A0A8W4F6P2, Ig-like domain-containing protein, Sus scrofa

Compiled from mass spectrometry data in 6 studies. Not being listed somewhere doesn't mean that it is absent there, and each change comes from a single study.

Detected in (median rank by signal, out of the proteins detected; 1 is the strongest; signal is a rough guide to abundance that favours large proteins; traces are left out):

heart | no. 19 of 2400 (1 study)
cerebrospinal fluid | no. 13 of 740 (1 study)
fermented sausage (Sus scrofa with Lactococcus lactis) | no. 40 of 1900 (1 study)
pancreas | no. 500 of 6000 (1 study)
cerebral cortex | no. 2200 of 4600 (1 study)
caudate nucleus | no. 2400 of 5100 (1 study)

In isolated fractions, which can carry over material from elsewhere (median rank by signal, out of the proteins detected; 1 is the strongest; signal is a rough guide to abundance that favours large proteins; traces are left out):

blood plasma, depleted of abundant proteins | no. 9 of 620 (2 studies, 3 to 15)